== Trypanosoma cruzi Tc00.1047053509205.120 Tyrosine-protein phosphatase domain-containing protein ==

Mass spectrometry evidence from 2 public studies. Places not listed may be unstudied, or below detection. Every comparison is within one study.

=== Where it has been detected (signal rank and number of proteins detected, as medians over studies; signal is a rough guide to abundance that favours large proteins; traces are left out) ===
- epimastigotes	rank 200 of 7500 (1 study)
- amastigotes	rank 310 of 4700 (1 study)
- trypomastigotes	rank 260 of 3400 (1 study)
- cultured cells	rank 1100 of 1900 (1 study)